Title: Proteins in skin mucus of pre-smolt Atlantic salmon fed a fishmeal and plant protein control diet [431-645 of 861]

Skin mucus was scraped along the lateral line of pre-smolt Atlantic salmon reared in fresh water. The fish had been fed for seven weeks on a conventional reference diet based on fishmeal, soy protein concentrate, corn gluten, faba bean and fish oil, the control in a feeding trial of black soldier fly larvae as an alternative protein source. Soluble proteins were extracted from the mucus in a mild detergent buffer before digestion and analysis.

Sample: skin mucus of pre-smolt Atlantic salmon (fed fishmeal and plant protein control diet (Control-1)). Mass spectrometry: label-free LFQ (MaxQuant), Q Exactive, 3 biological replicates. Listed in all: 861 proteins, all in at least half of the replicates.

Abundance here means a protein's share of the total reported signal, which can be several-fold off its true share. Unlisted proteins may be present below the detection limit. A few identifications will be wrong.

small monomeric GTPase (RB11A) [B5X4W2]: 0.024%; A0A1S3L4W8: 0.024%; Glycine N-methyltransferase (gnmt) [A0A1S3KSQ5]: 0.024%; A0A1S3RNU3: 0.024%; Acyl-CoA-binding protein (ACBP) [B5X9H1]: 0.024%; Vimentin (VIME) [B5X4G3]: 0.024%; Small ribosomal subunit protein uS4 (RS9) [B5X8X7]: 0.024%; Heterogeneous nuclear ribonucleoprotein A/B (ROAA) [C0H917]: 0.024%; Triosephosphate isomerase (TPIS) [B5XB51]: 0.024%; Calreticulin (LOC106613685) [A0A1S3T539]: 0.024%; Small ribosomal subunit protein uS14 (rps29) [B5DFW3]: 0.024%; Nucleoside diphosphate kinase (nme1) [B5DGC6]: 0.023%; Hemoglobin subunit alpha (HBA) [C0H7I8]: 0.023%.
Ubiquitin-conjugating enzyme E2 variant 1 (LOC100136508) [A8QKW3]: 0.023%; LOW QUALITY PROTEIN: epiplakin (eppk1) [A0A1S3M1G1]: 0.023%; KH domain-containing, RNA-binding, signal transduction-associated protein 1 (LOC100380864) [A0A1S3SNU3]: 0.023%; PDZ and LIM domain protein 1 (PDLI1) [B5X331]: 0.023%; Heterogeneous nuclear ribonucleoprotein Q isoform X2 (LOC106564860) [A0A1S3L8W3]: 0.023%; Ras GTPase-activating-like protein IQGAP1 (iqgap1) [A0A1S3KWN3]: 0.023%; A0A1S3QM54: 0.023%; GDP-L-fucose synthase (LOC100136418) [A0A1S3PAL7]: 0.023%; Saccharopine dehydrogenase-like oxidoreductase (SCPDH) [C0HAR9]: 0.023%; Synaptic vesicle membrane protein VAT-1 homolog (LOC106607262) [A0A1S3S5A7]: 0.023%; 4-trimethylaminobutyraldehyde dehydrogenase (A9A1A) [B5X2H6]: 0.022%; N-acetylgalactosamine kinase (GALK2) [B5X1Z3]: 0.022%; Vigilin (VIGLN) [C0HA19]: 0.022%.
Serine/threonine-protein phosphatase (LOC106601579) [A0A1S3RAH8]: 0.022%; T-complex protein 1 subunit epsilon (LOC106590610) [A0A1S3QB94]: 0.022%; Saxitoxin and tetrodotoxin-binding protein 1 (LOC106611802) [A0A1S3SU51]: 0.022%; 6-phosphogluconolactonase (6PGL) [B9EPN0]: 0.022%; Nucleophosmin isoform X1 (LOC106603211) [A0A1S3RJR5]: 0.022%; Arp2/3 complex 34 kDa subunit (LOC106575630) [A0A1S3MX88]: 0.022%; A0A1S3QWR7: 0.022%; Non-selective voltage-gated ion channel VDAC3 (LOC106585056) [A0A1S3PFW4]: 0.021%; Serpin H1 (LOC106581278) [A0A1S3NTG6]: 0.021%; Adenylate kinase 2, mitochondrial (LOC106570014) [A0A1S3M2P2]: 0.021%; D-3-phosphoglycerate dehydrogenase (LOC106586211) [A0A1S3PM81]: 0.021%; Elongation factor 1-beta (EF1B) [B5X9E6]: 0.021%; Fibrinogen alpha chain (LOC106578169) [A0A1S3N9Y0]: 0.021%.
Chloride intracellular channel protein 2 (clic3) [A0A1S3KYR1]: 0.021%; Glutathione S-transferase A (GSTA) [B5XFP8]: 0.021%; Large ribosomal subunit protein uL6 (rpl9) [B5DG02]: 0.021%; ATP-citrate synthase (LOC106601015) [A0A1S3R881]: 0.021%; ADP/ATP translocase (LOC106611749) [B5DGZ0]: 0.021%; Lactoylglutathione lyase (LGUL) [B5XCC9]: 0.021%; 60S ribosomal protein L27 (RL17) [B5X8W7]: 0.021%; A0A1S3QN77: 0.021%; Collagen, type I, alpha 1b isoform X1 (col1a1b) [A0A1S3Q7E3]: 0.021%; A0A1S3LZU0: 0.021%; Calcium-transporting ATPase (LOC106567410) [A0A1S3LML5]: 0.02%; Protein SET (LOC106570595) [A0A1S3M5S2]: 0.02%; Ubiquitin-conjugating enzyme E2 N (ube2na) [A0A1S3MKT9]: 0.02%.
Poly(RC)-binding protein 2 (PCBP2) [B5X1E2]: 0.02%; Prolyl endopeptidase (PPCE) [C0HBI8]: 0.02%; peptidylprolyl isomerase (LOC106561259) [A0A1S3KP87]: 0.02%; Lumican (LUM) [B5X293]: 0.02%; Lamin-B1 (lmnb1) [A0A1S3M8R8]: 0.02%; Methylmalonate-semialdehyde/malonate-semialdehyde dehydrogenase [acylating], mitochondrial (MMSA) [B5X4I4]: 0.019%; Tubulin alpha chain (LOC100380681) [A0A1S3P554]: 0.019%; 26S proteasome regulatory subunit 7 (psmc2) [B5DG36]: 0.019%; Sorcin (SORCN) [B9EMB8]: 0.019%; Homeodomain-only protein (HOP) [B5XBT5]: 0.019%, detected in 2 of 3; Serine/arginine-rich splicing factor 4 (LOC106570648) [A0A1S3M6K1]: 0.019%; creatine kinase (KCRT) [B5X6F1]: 0.019%; Metalloendopeptidase (HCE1) [B5X7S6]: 0.019%, detected in 2 of 3.
Translationally-controlled tumor protein homolog (TCTP) [B5XBT6]: 0.019%; Tubulin beta chain (tbb2c) [A0A1S3STF6]: 0.019%; Large ribosomal subunit protein eL33 (RL35A) [C0H7D2]: 0.019%; Nuclear transport factor 2 (NTF2) [B5XDN4]: 0.019%; Eosinophil peroxidase (mpx) [A0A1S3KZA2]: 0.019%; Proteasome activator complex subunit 2 (PSME2) [B5X6E1]: 0.018%; mRNA decay activator protein ZFP36L3 (LOC106608983) [A0A1S3SEI4]: 0.018%; A0A1S3MJH4: 0.018%; Non-selective voltage-gated ion channel VDAC1 (VDAC1) [B5X4Q7]: 0.018%; Tubulin alpha chain (tuba5) [A0A1S3LME8]: 0.018%; A0A1S3NJP1: 0.018%; ATP synthase subunit d, mitochondrial (ATP5H) [C0H715]: 0.018%; AMP deaminase (LOC106561496) [A0A1S3KRR8]: 0.018%.
Spermidine synthase (srm) [A0A1S3ME06]: 0.018%; C-1-tetrahydrofolate synthase, cytoplasmic (mthfd1b) [A0A1S3NV40]: 0.017%; 17-beta-hydroxysteroid dehydrogenase 14 (DHB14) [B5X892]: 0.017%; A0A1S3QS16: 0.017%; Polypyrimidine tract-binding protein 1 (PTBP1) [C0H8X4]: 0.017%; Uncharacterized protein LOC106573538 (LOC106573538) [A0A1S3MLN9]: 0.017%; UDP-N-acetylhexosamine pyrophosphorylase isoform X1 (LOC106584139) [A0A1S3PA89]: 0.017%, detected in 2 of 3; Eukaryotic translation initiation factor 3 subunit D (LOC106606913) [A0A1S3S3A3]: 0.017%; Splicing factor, proline- and glutamine-rich (SFPQ) [B5X173]: 0.017%; N-acetylneuraminate-9-phosphate synthase (SIAS) [B5X2G1]: 0.017%; N-acetyltaurine hydrolase (pter) [B5X4Y9]: 0.017%; Neuroblast differentiation-associated protein AHNAK (LOC106576941) [A0A1S3N3B7]: 0.017%; small monomeric GTPase (RAB5C) [B9ENL7]: 0.017%.
Ras-related protein Rap-1b (RAP1B) [C0H8F9]: 0.017%; Echinoderm microtubule-associated protein-like 1 isoform X5 (LOC100380674) [A0A1S3NQT4]: 0.017%, detected in 2 of 3; Aminopeptidase (LOC106587691) [A0A1S3PVT0]: 0.016%; Cytolysin RTX-A-like (LOC106601042) [A0A1S3R964]: 0.016%, detected in 2 of 3; A0A1S3N1G0: 0.016%; Isocitrate dehydrogenase [NADP] (IDHP) [B5DGS2]: 0.016%; 10 kDa heat shock protein, mitochondrial (hsp10) [B5DGB3]: 0.016%; Reticulocalbin-3 isoform X2 (rcn3) [A0A1S3R5X8]: 0.016%, detected in 2 of 3; 40S ribosomal protein S27 (LOC106570097) [B5DGY3]: 0.016%; 26S protease regulatory subunit 6A isoform X1 (prs6a) [A0A1S3PSM1]: 0.016%; A0A1S3QR20: 0.016%; Tumor-associated calcium signal transducer 2 isoform X3 (LOC106576762) [A0A1S3N2A0]: 0.016%; Small nuclear ribonucleoprotein Sm D3 (SMD3) [B5X939]: 0.016%.
Protein disulfide-isomerase A4 (LOC106590560) [A0A1S3QAY5]: 0.016%; 40S ribosomal protein S10 (rps10) [B5DGH2]: 0.016%; A0A1S3KWW2: 0.016%; Translation initiation factor IF-2 (LOC106570110) [A0A1S3M2Z4]: 0.016%; Collagen, type I, alpha 1a (col1a1a) [A0A1S3S6G4]: 0.016%, detected in 2 of 3; protein-arginine deiminase (LOC106583007) [A0A1S3P3S3]: 0.016%; Ubiquitin carboxyl-terminal hydrolase (UCHL3) [B9EPR5]: 0.015%; A0A1S3LFS3: 0.015%; Trifunctional purine biosynthetic protein adenosine-3 (gart) [A0A1S3MUM9]: 0.015%; phenylalanine--tRNA ligase (SYFA) [B5X2Q7]: 0.015%; Apolipoprotein A-I (LOC106577499) [A0A1S3N6U9]: 0.015%; WD repeat-containing protein 1 isoform X1 (LOC106583413) [A0A1S3P5Z1]: 0.015%; Stress-70 protein, mitochondrial (LOC106604950) [A0A1S3RTF3]: 0.015%.
Acidic leucine-rich nuclear phosphoprotein 32 family member (AN32A) [B5X6K3]: 0.015%; Heterogeneous nuclear ribonucleoprotein M isoform X1 (LOC106573572) [A0A1S3MM80]: 0.015%; Type-4 ice-structuring protein LS-12 (AFP4) [B5XDA4]: 0.015%; Heterogeneous nuclear ribonucleoprotein A1 (LOC106565459) [A0A1S3LB03]: 0.014%, detected in 2 of 3; Adenylyl cyclase-associated protein (LOC106588477) [A0A1S3Q0Q2]: 0.014%, detected in 2 of 3; Calponin (CNN2) [B5X3R8]: 0.014%; 26S proteasome regulatory subunit 6B (PRS6B) [B9EPF8]: 0.014%; Large ribosomal subunit protein uL29 (RL35) [B5X9H0]: 0.014%; Ran-specific GTPase-activating protein (RANG) [B5X265]: 0.014%; ADP/ATP translocase (ADT2) [B5X6K4]: 0.014%, detected in 2 of 3; Fatty acid-binding protein, brain (FABP7) [B5XFW4]: 0.014%; Tissue factor (f3a) [A0A1S3NCI1]: 0.014%; Splicing factor U2AF 35 kDa subunit isoform X3 (LOC106582147) [A0A1S3NYE4]: 0.013%.
Ribosomal protein L3-like (rpl3l) [B5DGC3]: 0.013%; 40S ribosomal protein S24 (rps24) [B5DG95]: 0.013%; Elongation factor 1-delta isoform X3 (eef1da) [A0A1S3M0R0]: 0.013%; Myelin expression factor 2 isoform X3 (LOC106562540) [A0A1S3KWC1]: 0.013%; A0A1S3MLP2: 0.013%; 26S proteasome non-ATPase regulatory subunit 2 (PSMD2) [C0H8V2]: 0.013%; Coatomer subunit alpha (LOC106600386) [A0A1S3R5P7]: 0.013%; A0A1S3S0N0: 0.013%, detected in 2 of 3; Hsc70-interacting protein isoform X2 (f10a1) [A0A1S3R8D6]: 0.013%; 40S ribosomal protein S8 (LOC106596289) [A0A1S3QSP3]: 0.013%; Protein disulfide-isomerase A6 (PDIA6) [B5X4Y3]: 0.013%; A0A1S3LC55: 0.013%, detected in 2 of 3; LIM domain and actin-binding protein 1 isoform X2 (LOC106565453) [A0A1S3LAT8]: 0.013%.
Heterogeneous nuclear ribonucleoprotein U-like protein 1 (HNRL1) [C0HA39]: 0.013%; Small ribosomal subunit protein uS8 (rs15a) [B5DGX3]: 0.013%; RNA-binding protein FUS isoform X3 (LOC106580678) [A0A1S3NPW7]: 0.012%; Scinderin (LOC106570315) [A0A1S3M4U3]: 0.012%; Glucose-6-phosphate 1-dehydrogenase (g6pd) [A0A1S3MDK8]: 0.012%; 26S proteasome regulatory subunit 8 (psmc5) [A0A1S3NG55]: 0.012%; Cadherin-like protein 26 (LOC106566742) [A0A1S3LI01]: 0.012%; Peroxiredoxin-6 (LOC106584278) [A0A1S3PBC6]: 0.012%; Apoptosis-associated speck-like protein containing a CARD (ASC) [B5DG91]: 0.012%; Barrier-to-autointegration factor (BAF) [B5XFP1]: 0.012%; Stress-induced-phosphoprotein 1 (stip1) [B5DG46]: 0.012%; Scaffold attachment factor B2 isoform X2 (LOC106613692) [A0A1S3T527]: 0.012%; Polypeptide N-acetylgalactosaminyltransferase (LOC106581818) [A0A1S3NWM6]: 0.012%.
High mobility group protein B3 (HMGB3) [C0HBT7]: 0.012%; N(G),N(G)-dimethylarginine dimethylaminohydrolase 2 (DDAH2) [B5X0W7]: 0.012%, detected in 2 of 3; glutathione transferase (GSTA3) [B5X779]: 0.012%; Enhancer of rudimentary homolog (ERH) [B5XBG5]: 0.012%, detected in 2 of 3; A0A1S3QZV0: 0.012%; Keratin, type I cytoskeletal 13 (LOC106587793) [A0A1S3PW71]: 0.012%, detected in 2 of 3; Heme-binding protein 2 (hebp2) [A0A1S3S9X7]: 0.012%; Mitogen-activated protein kinase (LOC106600714) [A0A1S3R5W8]: 0.012%, detected in 2 of 3; Synaptotagmin-like protein 4 (LOC106604763) [A0A1S3RSG7]: 0.012%; A0A1S3Q2T3: 0.011%, detected in 2 of 3; Actin-related protein 2/3 complex subunit 3 (ARPC3) [B9EQK6]: 0.011%; Small nuclear ribonucleoprotein E (RUXE) [B5X6H9]: 0.011%; Gelsolin (LOC106563231) [A0A1S3L0K8]: 0.011%, detected in 2 of 3.
Sodium/potassium-transporting ATPase subunit alpha (LOC100380633) [A0A1S3MWN0]: 0.011%, detected in 2 of 3; peptidylprolyl isomerase (FKBP4) [B5X469]: 0.011%; Prohibitin (PHB) [B5X2M2]: 0.011%; Apolipoprotein D (APOD) [B5XEY8]: 0.011%; small monomeric GTPase (LOC106587426) [A0A1S3PVN7]: 0.011%; Cystathionine gamma-lyase (CGL) [B5X1V6]: 0.011%, detected in 2 of 3; Pyruvate carboxylase (LOC106563498) [A0A1S3L238]: 0.011%; D-arabinitol 2-dehydrogenase [ribulose-forming] (zgc:113054) [A0A1S3LCU9]: 0.011%; A0A1S3NQJ2: 0.011%, detected in 2 of 3; Proteasome activator complex subunit 1 (PSME1) [B9EPW1]: 0.011%, detected in 2 of 3; Prefoldin subunit 1 (PFD1) [B5XEW9]: 0.011%; Calpain-8 (capn12) [A0A1S3SXT2]: 0.011%; A0A1S3QLG9: 0.011%.
Fish-egg lectin (FEL) [B5X7U2]: 0.011%; Small nuclear ribonucleoprotein Sm D1 (LOC106570608) [A0A1S3M660]: 0.011%, detected in 2 of 3; C type lectin receptor B (LOC100136447) [Q68S97]: 0.011%; F-actin-capping protein subunit alpha (CAZA1) [B5X2H9]: 0.011%, detected in 2 of 3; Cysteine and glycine-rich protein 1 (LOC106582712) [A0A1S3P1Q9]: 0.011%; Sepiapterin reductase (SPRE) [B5X3E6]: 0.011%; Envoplakin (LOC106588289) [A0A1S3PY28]: 0.011%; Transitional endoplasmic reticulum ATPase (LOC106569430) [A0A1S3LZI6]: 0.01%; Plakophilin-1 (LOC106566027) [A0A1S3LFK0]: 0.01%; Tetraspanin (CD63) [B9EMD1]: 0.01%; A0A1S3Q296: 0.01%, detected in 2 of 3; Tubulin beta chain (TBB5) [B5X0U5]: 0.01%; A0A1S3R3M1: 0.01%.
Rab GDP dissociation inhibitor (LOC106573065) [A0A1S3MK47]: 0.01%; A0A1S3ND93: 0.01%; Adenosine kinase (LOC100196663) [A0A1S3N1P8]: 0.01%; A0A1S3Q0S9: 0.0099%; Cystein proteinase inhibitor protein salarin (salarin) [Q70SU8]: 0.0099%, detected in 2 of 3; F-box only protein 2 (fbxo2) [A0A1S3P4B5]: 0.0098%; A0A1S3RNK0: 0.0098%, detected in 2 of 3; palmitoyl-protein hydrolase (lypa2) [A0A1S3M1R4]: 0.0098%; Phosphoacetylglucosamine mutase (AGM1) [B5X1B2]: 0.0098%, detected in 2 of 3; Calpain-1 catalytic subunit (CAN1) [C0HAF6]: 0.0097%; Kininogen (LOC106584303) [A0A1S3PBB7]: 0.0097%, detected in 2 of 3; Dolichyl-diphosphooligosaccharide--protein glycosyltransferase subunit 1 (RPN1) [C0HAB0]: 0.0097%, detected in 2 of 3; Fructose-1,6-bisphosphatase 1 (LOC106561989) [A0A1S3KTK8]: 0.0096%, detected in 2 of 3.
Prostaglandin E synthase 3 (LOC106571940) [A0A1S3MD55]: 0.0096%, detected in 2 of 3; Keratin, type I cytoskeletal 13 (LOC106587813) [A0A1S3PW66]: 0.0096%, detected in 2 of 3; Annexin (ANX2A) [B5X865]: 0.0095%; Cold-inducible RNA-binding protein B isoform X3 (LOC106569552) [A0A1S3M0D9]: 0.0095%, detected in 2 of 3; Endoplasmic reticulum transmembrane protein (BAP31) [B5X317]: 0.0094%; A0A1S3P0N6: 0.0094%, detected in 2 of 3; ADP-ribosylation factor (ARF4) [B9ELV5]: 0.0093%, detected in 2 of 3.